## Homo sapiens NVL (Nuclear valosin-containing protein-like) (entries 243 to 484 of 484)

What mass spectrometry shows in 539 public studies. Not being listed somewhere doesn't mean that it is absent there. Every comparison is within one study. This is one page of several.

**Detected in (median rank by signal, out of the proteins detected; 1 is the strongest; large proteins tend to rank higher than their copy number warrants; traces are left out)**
• WM239A cells: rank 3800 of 7200 (1 study)
• Calu-3 cells: rank 3800 of 7400 (1 study)
• astrocytes (Homo sapiens with Human immunodeficiency virus 1 with Severe acute respiratory syndrome coronavirus 2): rank 3300 of 5600 (1 study)
• liver sinusoidal endothelial cells: rank 3700 of 6800 (1 study)
• CD4+ CAR-T cells: rank 3200 of 5100 (1 study)
• iPSC-derived cardiomyocyte differentiation culture: rank 3000 of 4400 (1 study)
• HFFF2 cells (Homo sapiens with Human betaherpesvirus 5): rank 3700 of 6800 (1 study)
• 143B cells: rank 3000 of 4500 (1 study)
• ARPE-19 cells: rank 4100 of 8300 (1 study)
• hESC-derived organoids: rank 3800 of 7200 (1 study)
• lung: rank 4200 of 8800 (3 studies, 3300 to 7500)
• T24 cells: rank 4000 of 7700 (2 studies, 3200 to 4800)
• iPSC-derived endothelial cells: rank 3800 of 6700 (1 study)
• foreskin fibroblasts: rank 3900 of 7200 (1 study)
• HepG2 cells: rank 4000 of 7700 (13 studies, middle half 2800 to 4400)
• brain organoids (Homo sapiens with Oropouche virus): rank 3300 of 5200 (1 study)
• Caco-2 cells (Homo sapiens with Severe acute respiratory syndrome coronavirus 2): rank 4000 of 7400 (1 study)
• fibroblasts: rank 4000 of 7300 (3 studies, 3300 to 4200)
• H4 cells: rank 3300 of 5100 (1 study)
• HFFF-TERT fibroblasts (Homo sapiens with Human betaherpesvirus 5): rank 3900 of 7000 (2 studies, 3700 to 4100)
• HUVEC: rank 4400 of 8900 (2 studies, 2500 to 6200)
• lymphoma cell lines: rank 4500 of 9100 (1 study)
• A549 cells (Homo sapiens with Severe acute respiratory syndrome coronavirus 2): rank 3600 of 6000 (2 studies, 3100 to 4200)
• prostate cancer cells: rank 4600 of 9600 (1 study)
• SH-SY5Y cells: rank 4100 of 7500 (11 studies, middle half 3300 to 4700)
• HCT116 cells: rank 3900 of 6700 (16 studies, middle half 3100 to 4300)
• MelJuSo cells: rank 3900 of 6700 (1 study)
• NB1 cells: rank 4300 of 8300 (2 studies, 4200 to 4400)
• MV4-11 cells: rank 3900 of 6700 (3 studies, 3100 to 4700)
• U-87 MG cells: rank 4200 of 7900 (2 studies, 3500 to 5000)
• PANC-1 cells: rank 4400 of 8400 (3 studies, 3200 to 4600)
• trophoblast stem cells: rank 3500 of 5200 (2 studies, 2700 to 4200)
• fibroblasts (Homo sapiens with Murine respirovirus): rank 4100 of 7300 (1 study)
• GAMG cells: rank 4000 of 7000 (2 studies, 3900 to 4100)
• breast: rank 3700 of 5900 (1 study)
• EBC-1 cells: rank 4100 of 7100 (1 study)
• iPSC-derived microglia: rank 4000 of 6700 (2 studies, 3200 to 4800)
• Panc 10.05 cells: rank 3600 of 5500 (1 study)
• KM12SM cells: rank 4000 of 6700 (1 study)
• KM12C cells: rank 4000 of 6800 (1 study)
• A549 cells (Homo sapiens with Influenza B virus): rank 3600 of 5300 (1 study)
• U2OS cells: rank 4300 of 7500 (8 studies, middle half 3200 to 4800)
• peripheral blood leukemia cells: rank 3700 of 5600 (3 studies, 2800 to 3900)
• OECM-1 cells: rank 4000 of 6700 (1 study)
• MCF7 and T47D cells: rank 4300 of 7400 (1 study)
• hepatocytes: rank 3600 of 5100 (1 study)
• AML cells: rank 3800 of 6000 (3 studies, 1100 to 4100)
• HFFF-TERT fibroblasts (Homo sapiens with human cytomegalovirus): rank 3800 of 5800 (1 study)
• tumor pericytes: rank 3700 of 5600 (1 study)
• mobilized peripheral blood CD34+ cells: rank 4500 of 8300 (1 study)
• H460 cells: rank 4000 of 6500 (1 study)
• Caco-2 cells: rank 4200 of 7100 (2 studies, 4000 to 4400)
• AsPC-1 cells: rank 4100 of 6700 (1 study)
• NCI-H292 cells: rank 3900 of 6000 (1 study)
• synovial membrane: rank 4200 of 7000 (1 study)
• medulloblastoma: rank 4200 of 7200 (1 study)
• luminal progenitor cells: rank 3900 of 5800 (1 study)
• RCC4 cells: rank 4100 of 6300 (1 study)
• HFFF2 cells: rank 4200 of 6700 (1 study)
• EGI-1 cells: rank 4000 of 5800 (1 study)
• placenta barrier model: rank 4400 of 7200 (1 study)
• BJ-5ta cells: rank 4200 of 6400 (1 study)
• IMR-90 cells: rank 4500 of 7500 (1 study)
• SW1463 cells: rank 4900 of 8600 (1 study)
• patient-derived tumoroids: rank 4300 of 6600 (1 study)
• leukemic stem/progenitor cells: rank 4700 of 7800 (1 study)
• SK-MEL-147 cells: rank 4700 of 8000 (1 study)
• H441 cells: rank 4700 of 7700 (2 studies, 4500 to 4800)
• MEG-01 cells: rank 4500 of 7300 (2 studies, 4400 to 4600)
• cerebral organoids: rank 4400 of 6800 (3 studies, 3600 to 4800)
• MFM223 and MDA-MB-231 cells: rank 4500 of 6900 (1 study)
• dermal fibroblasts: rank 4600 of 7100 (2 studies, 3900 to 5200)
• ovarian tumor: rank 4700 of 7300 (1 study)
• NCI-H1975 cells: rank 5000 of 7900 (1 study)
• cholangiocytes: rank 4900 of 7500 (1 study)
• BLM cells: rank 5000 of 7700 (1 study)
• Ewing sarcoma cells: rank 4900 of 7300 (1 study)
• glioma stem cells: rank 5400 of 8500 (2 studies, 4900 to 5900)
• iPSC-derived retinal pigment epithelium: rank 5100 of 7600 (1 study)
• iPSC-derived macrophages: rank 5700 of 9100 (1 study)
• iPSC-derived astrocytes (Homo sapiens with JC polyomavirus): rank 5200 of 7600 (1 study)
• iPSC-derived dopaminergic neurons: rank 5600 of 8800 (1 study)

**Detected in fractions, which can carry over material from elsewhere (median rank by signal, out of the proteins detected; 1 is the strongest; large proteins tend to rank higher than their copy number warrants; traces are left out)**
• HEK293 cells, chromatin: rank 220 of 4500 (1 study)
• RPE1 cells, chromatin: rank 300 of 4600 (1 study)
• HEK293 cells, Sarkosyl-soluble fraction: rank 450 of 3300 (1 study)
• MDA-MB-231 cells, mitochondria: rank 390 of 2100 (1 study)
• HEK293T cells, extracellular vesicles: rank 550 of 4200 (1 study)
• Huh7 cells, nucleus: rank 660 of 4200 (1 study)
• HEK293T cells, microsomes: rank 840 of 6400 (1 study)
• MCF-12F cells, mitochondria: rank 500 of 2100 (1 study)
• SK-BR-3 cells, membranes: rank 600 of 2500 (1 study)
• KBM-7 cells, chromatin: rank 740 of 3200 (1 study)
• HEK293 cells, nucleoplasm: rank 890 of 3400 (1 study)
• fibroblasts, nucleus: rank 1300 of 6600 (1 study)
• PC-3 cells, membranes: rank 1100 of 4600 (1 study)
• fibroblasts, nucleus (Homo sapiens with Murine respirovirus): rank 1300 of 6600 (1 study)
• HEK293F cells, nucleus: rank 1200 of 5100 (1 study)
• foreskin fibroblasts, nucleus: rank 1300 of 4500 (1 study)

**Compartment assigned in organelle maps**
• nucleus: NCI-H1568 cells, NCI-H1975 cells, NCI-H2009 cells, NCI-H727 cells, Flp-In 293 cells, HCT116 cells, CFBE41o- cells
• nucleolus: HEK293 cells, U2OS cells
• nucleus, including nucleolus: HCC827 cells, MCF7 cells, NCI-H322 cells, U251 cells

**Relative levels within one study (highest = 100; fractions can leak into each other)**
• esophagus cancer cell lines 100, prostate cancer cell lines 85, endometrium cancer cell lines 79, haematopoietic and lymphoid cancer cell lines 77, down to central nervous system cancer cell lines 38
• SK-BR-3 cells 100, LCC2 cells 73, HCC70 cells 67, HCC1187 cells 64, down to MCF7 cells 45
• MDA-MB-453 cells 100, HCC1599 cells 46, SUM185PE cells 44, HCC2157 cells 43, down to MDA-MB-231 cells 28
• U-937 cells 100, SIG-M5 cells 86, OCI-AML5 cells 82, THP-1 cells 79, down to HEL92.1.7 cells 40
• KYSE-270 cells 100, SU.86.86 cells 43, COR-L24 cells 39, TT cells 26
• SK-BR-3 cells membranes 100, PNT2 cells membranes 18
• induced pluripotent stem cells 100, iPSC-derived endothelial cells 21, HUVEC 14
• HEK293T cells 100, CAL-33 cells 50, Jurkat cells 36, SK-N-AS cells 35
• HEK293T cells 100, RPE1 cells 28, HCT116 cells 26, U2OS cells 24
• Huh7 cells 100, PH5CH hepatocytes 99, Hep3B cells 98, HuH-6 cells 92, down to HLE cells 41
• MIA PaCa-2 cells 100, SW1990 cells 52, HPAC cells 48, PANC-1 cells 45, down to AsPC-1 cells 28
• LNCaP cells 100, HEK293 cells 79, A549 cells 58, MCF7 cells 57, down to RKO cells 6
• PH5CH-LTm cells 100, PH5CM-LTb1 cells 79, Huh7 cells 66, Hep3B cells 65, down to HLE cells 27
• fractions of HEK293T cells: microsomes 100, REEP5-positive ER membrane vesicles 54, whole 33

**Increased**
• human A549 lung adenocarcinoma cells pre-treated with interferon alpha | RTCB knockout vs non-targeting control, both pre-treated with interferon alpha | 2.1× (n=4)
• primary human brain astrocytes cultured from healthy cortical tissue | HIV-1 and SARS-CoV-2 co-infection vs mock | 2.1× (n=3)
• primary B cells isolated from human peripheral blood and cultured | EBV infection (4 days) vs uninfected | 1.4× (n=3)
• primary B cells isolated from human peripheral blood and cultured | EBV infection (28 days) vs uninfected | 1.4× (n=3)
• surgically resected breast tissue from patients with triple-negative breast cancer | triple-negative breast tumor vs matched adjacent non-tumor tissue | 2.2× (n=9)
• human EW-1 Ewing sarcoma cells with doxycycline-inducible EWSR1-FLI1 shRNA | doxycycline-induced EWSR1-FLI1 knockdown vs untreated | 1.5× (n=3)
• human HFF-1 foreskin fibroblasts | HCMV infection (72 h) vs mock, in wild-type cells | 1.8× (n=4)
• human HMC3 microglial cells | narciclasine (24 h) vs DMSO | 1.5× (n=3)
• human HT-29 colorectal adenocarcinoma cells | 50 µM mitragynine (24 h) vs DMSO vehicle | 1.8× (n=5)
• human induced pluripotent stem cells 201B7 vs human dermal fibroblasts HDF1388 in culture | iPSC 201B7 vs parental dermal fibroblasts | 2.9× (n=3)
• human LNCaP prostate cancer cells vs human RWPE-1 benign prostate epithelial cells | LNCaP prostate cancer cells vs benign RWPE-1 cells, both in MEM | 2× (n=3)
• human MCF-7 breast cancer cells | FGF2 (24 h) vs control | 1.7× (n=3)
• human MCF-7 breast cancer cells | FGF4 (24 h) vs control | 1.7× (n=3)
• human MCF7 breast cancer cells | long-term estrogen-deprived (LTED) vs parental, both serum-starved and unstimulated | 2.2× (n=3)
• human MCF7 breast cancer cells | long-term estrogen-deprived (LTED) cells in their own estrogen-free medium vs parental cells in normal medium | 1.7× (n=3)
• human MCF7 breast cancer cells | long-term estrogen deprivation vs parental regular medium | 1.8× (n=3)
• human PANC-1 pancreatic cancer cells | PRLX-93936 (500 nM, 10 h) vs DMSO | 1.5× (n=3)
• human induced pluripotent stem cell-derived retinal pigment epithelium monolayers | 48 h after enzymatic dissociation vs undissociated monolayer | 1.3× (n=3)

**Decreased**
• human 1BR3-hTERT immortalized fibroblasts | 6 Gy irradiation (48 h) vs untreated, in PBRM1 knockout cells | 1.4× (n=2)
• human cerebral organoids derived from stem cells | day 43 vs day 0 of differentiation | 1.8× (n=4)
• human cerebral organoids derived from stem cells | day 70 vs day 0 of differentiation | 2× (n=4)
• human cerebral organoids derived from stem cells | day 120 vs day 0 of differentiation | 2.1× (n=4)
• 10-week cortical organoids differentiated from human induced pluripotent stem cells vs human induced pluripotent stem cells (UCLiOO017-A-1 line) | cortical organoids (IDMA medium) vs undifferentiated iPSCs | quantified only in iPSC (n=3)
• cultured human cells | STM METTL3 inhibitor vs DMSO | 1.5× (n=4)
• human GSC456 glioblastoma stem cells | YRDC knockdown vs control knockdown, both in high threonine medium | 1.3× (n=4)
• human HCC827 lung adenocarcinoma cells | gefitinib-resistant HCC827/GR vs parental HCC827 | 1.6× (n=3)
• human HEK293 cells | COX6B1 knockout vs wild type | 1.6× (n=3)
• human HEK293 cells | ATP5F1B knockout vs wild type | 1.5× (n=3)
• human HEK293T cells | cysteine-free medium vs complete medium (24 h) | 1.5× (n=4)
• human HT29 colorectal cancer cells | PHD2 and GSTP1 double knockout vs control | 1.6× (n=3)
• induced hepatocytes differentiated from human iPSCs in culture vs human induced pluripotent stem cells | induced hepatocytes vs iPSCs, both control | 2.5× (n=5)
• human hiPSC-derived Ngn2-induced neurons vs human hiPSCs | Ngn2-induced neurons (18 days) vs hiPSCs | 3× (n=2)
• H9 human embryonic stem cells differentiating into induced neurons by NGN2 induction | day 1 vs day 0 of neuronal differentiation | 1.5× (n=2)
• H9 human embryonic stem cells differentiating into induced neurons by NGN2 induction | day 2 vs day 0 of neuronal differentiation | 1.7× (n=2)
• H9 human embryonic stem cells differentiating into induced neurons by NGN2 induction | day 4 vs day 0 of neuronal differentiation | 2× (n=2)
• H9 human embryonic stem cells differentiating into induced neurons by NGN2 induction | day 6 vs day 0 of neuronal differentiation | 2.1× (n=2); this study has 3 more such comparisons
• human iPSC-derived NGN2-induced glial-free excitatory neurons (igNeurons) differentiated from iPSCs | day 40 neurons vs undifferentiated iPSCs | quantified only in iPSC day 0 (n=3)
• human iPSC-derived cells carrying doxycycline-inducible NGN2, cultured feeder-free | day 7 of neuronal induction vs undifferentiated iPSCs | 3.4× (n=3)
• human iPSC-derived cells carrying doxycycline-inducible NGN2, cultured feeder-free | day 14 of neuronal induction vs undifferentiated iPSCs | 3.2× (n=3)
• human iPSC-derived endothelial cells vs human induced pluripotent stem cells | iPSC-derived endothelial cells (day 21) vs undifferentiated iPSCs | 4.7× (n=3)
• human induced pluripotent stem cells differentiated into keratinocytes in culture | day 17 of differentiation vs day 0 | 2.8× (n=5)
• human KOLF2.1J iPSCs differentiated into neurons in culture | day 7 of neuronal differentiation vs undifferentiated iPSCs | 2.7× (n=5)
• human KOLF2.1J iPSCs differentiated into neurons in culture | day 10 of neuronal differentiation vs undifferentiated iPSCs | 4.3× (n=5)
• human KOLF2.1J iPSCs differentiated into neurons in culture | day 14 of neuronal differentiation vs undifferentiated iPSCs | 5× (n=5)
• human KOLF2.1J iPSCs differentiated into neurons in culture | day 21 of neuronal differentiation vs undifferentiated iPSCs | 5.3× (n=5)
• human KOLF2.1J iPSCs differentiated into neurons in culture | day 28 of neuronal differentiation vs undifferentiated iPSCs | 7.8× (n=5)
• human NGN3-inducible iPSC-derived neurons (NGN3m line) differentiated in culture | day 3 vs day 0 of doxycycline-induced NGN3 differentiation | 1.8× (n=3)
• human NGN3-inducible iPSC-derived neurons (NGN3m line) differentiated in culture | day 5 vs day 0 of doxycycline-induced NGN3 differentiation | 1.7× (n=3)
• human Ff-I01 iPSCs differentiated into hepatocyte-like cells in 2D culture | day 11 of differentiation vs day 0 iPSCs | 1.3× (n=3)
• human Ff-I01 iPSCs differentiated into hepatocyte-like cells in 2D culture | day 13 of differentiation vs day 0 iPSCs | 1.6× (n=3)
• human Ff-I01 iPSCs differentiated into hepatocyte-like cells in 2D culture | day 17 of differentiation vs day 0 iPSCs | 2.3× (n=2)
• human Ff-I01 iPSCs differentiated into hepatocyte-like cells in 2D culture | day 21 of differentiation vs day 0 iPSCs | 3× (n=3)
• immortalized human KM155C25 skeletal muscle satellite cells | differentiation day 1 (24 h) vs proliferating myoblasts (day -1) | 1.3× (n=3)
• immortalized human KM155C25 skeletal muscle satellite cells | differentiation day 3 (72 h) vs proliferating myoblasts (day -1) | 1.3× (n=3)
• immortalized human KM155C25 skeletal muscle satellite cells | differentiation day 4 (96 h) vs proliferating myoblasts (day -1) | 1.3× (n=3)
• human LUHMES cells differentiated towards neurons in culture | day 15 of differentiation vs day 0, wild type | 3.1× (n=3)
• human MCF7 breast cancer cells | tamoxifen-resistant (TAMR) cells with 4-hydroxytamoxifen vs parental cells in normal medium | 1.6× (n=3)
• human MDA-MB-231 breast cancer cells | palbociclib (7 days) vs DMSO, in serum-containing medium | 1.9× (n=2)
• human MDA-MB-231 breast cancer cells | palbociclib (7 days) vs DMSO, serum-free medium for the last 24 h | 1.8× (n=3)
• human PANC-1 pancreatic cancer cells | RMC-7977 (168 h) vs DMSO | 1.6× (n=3)
• pancreatic cells differentiated in vitro from human embryonic stem cell line HUES8 | day 59 duct-like organoids vs day 13 pancreatic progenitors | 1.3× (n=3)
• human PC3 prostate cancer cells vs human RWPE-1 benign prostate epithelial cells | PC3 prostate cancer cells vs benign RWPE-1 cells, both in MEM | 1.6× (n=3)
• human ReNcell neural stem cells differentiated into neurons | day 3 vs day 0 of neuronal induction, 2D culture | 1.5× (n=2)
• human ReNcell neural stem cells differentiated into neurons | day 8 vs day 0 of neuronal induction, 2D culture | 1.7× (n=2)
• human ReNcell neural stem cells differentiated into neurons | day 18 vs day 0 of neuronal induction, 2D culture | 1.8× (n=2)
• human SH-SY5Y neuroblastoma cells | FT671 vs DMSO, undifferentiated | 2.1× (n=3)
• human SH-SY5Y neuroblastoma cells | retinoic acid then retinoic acid plus TPA in 3% FBS for 6 days vs undifferentiated | 1.5× (n=3)
• human pluripotent stem cells differentiating into cerebral organoids | 8 days vs 0 min of differentiation | 1.3× (n=4)
• human WI-38 fibroblast cells | aging vs control | 2.8×

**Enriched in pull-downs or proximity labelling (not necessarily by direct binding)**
• RIME pull-downs from human 42D enzalutamide-resistant prostate cancer cells | ARNTL pull-down vs IgG, enzalutamide-resistant 42D cells | 130× (n=4)
• streptavidin pull-downs of biotinylated proteins from human cells expressing TurboID constructs | TurboID-KCNK3 pull-down vs YFP or empty-vector control | 2.4× (n=4)
• BioID streptavidin pull-downs of BirA*-ARGLU1 from human Flp-In T-REx 293 cells vs streptavidin pull-downs of BirA* control from human Flp-In T-REx 293 cells | BirA*-ARGLU1 pull-down vs BirA* alone, both vehicle-treated | 84× (n=2)
• tagged-bait pull-downs from human Flp-In T-REx 293 cells | ADAR1 p110 wild-type bait vs GFP control bait, no interferon | quantified only in p110 WT untreated (n=3)
• tagged-bait pull-downs from human Flp-In T-REx 293 cells | ADAR1 p150 wild-type bait vs GFP control bait, no interferon | quantified only in p150 WT untreated (n=2)
• tagged-bait pull-downs from human Flp-In T-REx 293 cells | ADAR1 p110 wild-type bait vs GFP control bait, interferon treated | quantified only in p110 WT IFN (n=3)
• tagged-bait pull-downs from human Flp-In T-REx 293 cells | ADAR1 p150 wild-type bait vs GFP control bait, interferon treated | quantified only in p150 WT IFN (n=3)
• BioID proximity-labeling pull-downs from human Flp-In T-REx 293 cells | BirA-ADAR1 p110 vs BirA-GFP, untreated | quantified only in p110 untreated (n=3)
• BioID proximity-labeling pull-downs from human Flp-In T-REx 293 cells | BirA-ADAR1 p110 vs BirA-GFP, both interferon alpha 2a treated | quantified only in p110 IFN (n=3)
• BioID proximity-labeling pull-downs from human Flp-In T-REx 293 cells | BirA-ADAR1 p110 vs BirA-GFP, both poly(I:C) treated | quantified only in p110 poly(I:C) (n=3)
• BioID proximity-labeling pull-downs from human Flp-In T-REx 293 cells | BirA-ADAR1 p110 EAA mutant vs BirA-GFP, both poly(I:C) treated | quantified only in p110 EAA poly(I:C) (n=3)
• anti-IGF2BP3 or control IgG immunoprecipitates from human HCT116 cells | anti-IGF2BP3 pull-down vs control IgG, tunicamycin | quantified only in IGF2BP3 tunicamycin (n=3)
• anti-IGF2BP3 or control IgG immunoprecipitates from human HCT116 cells | anti-IGF2BP3 pull-down with RNase wash vs control IgG, DMSO vehicle | quantified only in IGF2BP3 DMSO RNase (n=3)
• Strep-tag pull-downs from human HEK293 cells | One-STrEP-LGP2 pull-down vs One-STrEP-Cherry pull-down | quantified only in LGP2 bait (n=3)
• StrepTactin pull-downs from human HEK293 Flp-In T-REx cells | G73,74A FUBI-eS30-StHA pull-down vs HASt-GFP pull-down | quantified only in G73,74A mutant (n=3)
• streptavidin pull-downs of biotinylated proteins from human HEK293 Flp-In T-REx cells expressing FLAG-TurboID constructs | full-length RNPS1-TurboID vs NLS-TurboID control | 16× (n=4)
• streptavidin pull-downs of biotinylated proteins from human HEK293 Flp-In T-REx cells expressing FLAG-TurboID constructs | RNPS1 C-terminal deletion-TurboID vs NLS-TurboID control | 3.3× (n=4)
• streptavidin pull-downs from human HEK293 cells | EHMT2-BirA*Flag pull-down vs BirA*Flag alone | 23× (n=3)
• streptavidin pull-downs from human HEK293 cells | BirA*Flag-tLT330 pull-down vs BirA*Flag alone | 2.8× (n=3)
• streptavidin pull-downs from human HEK293 cells | tLT330-BirA*Flag pull-down vs BirA*Flag alone | 4.6× (n=3)
• anti-HA pull-downs from human HEK293T cells | HA-GABARAP-L2 WT pull-down vs HA-only control | quantified only in GABARAP-L2 WT (n=3)
• anti-HA pull-downs from human HEK293T cells | HA-GABARAP-L2 S87/88A pull-down vs HA-only control | quantified only in S87/88A (n=3)
• anti-GFP co-IPs from human HEK293T cells expressing eGFP-tagged proteins | wild-type eGFP-FUS co-IP vs FLAG-eGFP control co-IP | quantified only in WT FUS (n=3)
• anti-GFP co-IPs from human HEK293T cells expressing eGFP-tagged proteins | P525L eGFP-FUS co-IP vs FLAG-eGFP control co-IP | quantified only in P525L FUS (n=3)
• anti-GFP chromatin pull-downs from human HEK293T cells with doxycycline-induced GFP-tagged protein | ZBTB11-GFP pull-down vs GFP alone | quantified only in ZBTB11-GFP (n=2)
• anti-GFP chromatin pull-downs from human HEK293T cells with doxycycline-induced GFP-tagged protein | ZBTB7A-GFP pull-down vs GFP alone | quantified only in ZBTB7A-GFP (n=2)
• Strep pull-downs from human HEK293T cells | Strep-Nsp8 (with Nsp7) pull-down vs mock-transfected control pull-down | quantified only in Strep-Nsp8 with Nsp7 (n=3)
• anti-FLAG pull-downs from human HEK293T cells transfected with N-terminal Strep-Flag-tagged constructs | CEP70 CC1-2 fragment pull-down vs RAF1 control pull-down | 49× (n=6)
• anti-FLAG pull-downs from human HEK293T cells | FLAG-SpCas9 wild type pull-down vs FLAG empty vector | 12× (n=3)
• anti-FLAG pull-downs from human HEK293T cells | FLAG-SpCas9 EAAE mutant pull-down vs FLAG empty vector | 5.3× (n=2)
• anti-dsRNA antibody pull-downs from RNase T1-treated human HEK293T cell lysate | K1 anti-dsRNA antibody pull-down vs control, after RNase T1 treatment | quantified only in K1 antibody (n=4)
• anti-GATA4 pull-downs from nuclear extracts of human iPSC-derived cardiac progenitors | anti-GATA4 pull-down from wild-type vs GATA4-knockout cells | 7.6× (n=3)
• RNA-binding protein pull-downs from human Jurkat T cells co-incubated with EVs from RBE cells | EV RNA-tagged pull-down vs control, 3 h co-incubation | quantified only in EV RNA 3 h (n=3)
• RIME pull-downs from human LNCaP prostate cancer cells | ARNTL pull-down vs IgG, cells in FBS | 94× (n=4)
• RIME pull-downs from human LNCaP prostate cancer cells | ARNTL pull-down vs IgG, cells treated with enzalutamide for 48 h | 140× (n=4)
• His6-tagged bait pull-downs on m-IMAC columns from human MCF-7 cell lysate | His6-Max pull-down vs His6-GFP control pull-down | 4.9× (n=3, technical repeats)
• anti-IgG, anti-CXXC1 and anti-SETD1 immunoprecipitations from human multiple myeloma cells | CXXC1 pull-down vs IgG control | quantified only in CXXC1 IP (n=4)
• streptavidin pull-downs of biotinylated proteins from human RKO cells expressing TurboID-TRIM52 vs streptavidin pull-downs of biotinylated proteins from human RKO cells expressing TurboID-EGFP | TurboID-TRIM52 pull-down vs TurboID-EGFP pull-down, both with epoxomicin | 12× (n=3)
• BioID proximity-labelled proteins from human T-REx HEK293 cells | NS5 BioID vs negative control | 9.4× (n=4)

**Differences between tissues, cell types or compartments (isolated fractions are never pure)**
• Homo sapiens CD4+ T cells | nucleus vs cytosol, resting cells | 5.3× higher (n=3)
• Homo sapiens cultured cells | nucleus vs cytoplasm in mock-infected cells | 1100× higher (n=4)
• Homo sapiens | fibroblasts vs iPSCs | 1.5× lower (n=3)
• Homo sapiens | foreskin fibroblasts vs H9 embryonic stem cells | 1.4× lower (n=3)
• Homo sapiens | foreskin fibroblasts vs HS980 embryonic stem cells | 1.5× lower (n=3)
• Homo sapiens HEK293F cells | nuclear fraction vs cytoplasmic fraction | 10× higher (n=4)
• human HEK293T cells expressing cleavable epitope-tagged REEP5 | microsomes vs cell lysate | 2.9× higher (n=3)
• human HEK293T cells expressing cleavable epitope-tagged SEC61b | microsomes vs cell lysate | 2.6× higher (n=3)
• Homo sapiens | HepG2 cells vs PH5CH hepatocytes | 1.6× lower (n=3)
• Homo sapiens | HLE cells vs PH5CH hepatocytes | 1.9× lower (n=3)
• Homo sapiens | HUVECs vs iPSCs | 6.9× lower (n=3)

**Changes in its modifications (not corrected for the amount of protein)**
• K70 acetylation (O15381): human HAP1 cells | MS-275 (3 µM, 24 h) vs untreated | 1.6× lower (n=3)
• K70 acetylation (O15381): human HAP1 cells | HDAC3 knockout with catalytically inactive HDAC3 vs wild type | 1.6× higher (n=3)
• S191 phosphorylation (O15381): human pancreatic ductal adenocarcinoma cells | copanlisib (24 h) vs vehicle control (24 h) | 2.2× lower (n=3)
• S191 phosphorylation (O15381): human pancreatic ductal adenocarcinoma cells | copanlisib plus subasumstat (24 h) vs vehicle control (24 h) | 2.6× lower (n=3)
• S211 phosphorylation (O15381): human pluripotent stem cells differentiating into cerebral organoids | 8 days vs 0 min of differentiation | 1.3× lower (n=4)
• T138 phosphorylation (O15381): human BL-2 Burkitt lymphoma cells | 30 min anti-IgM stimulation vs unstimulated, both with DMSO solvent | 1.8× lower (n=2)
• T150 phosphorylation (O15381): human pluripotent stem cells differentiating into cerebral organoids | 4 days vs 0 min of differentiation | 2.1× lower (n=4)
• T150 phosphorylation (O15381): human pluripotent stem cells differentiating into cerebral organoids | 8 days vs 0 min of differentiation | 3× lower (n=4)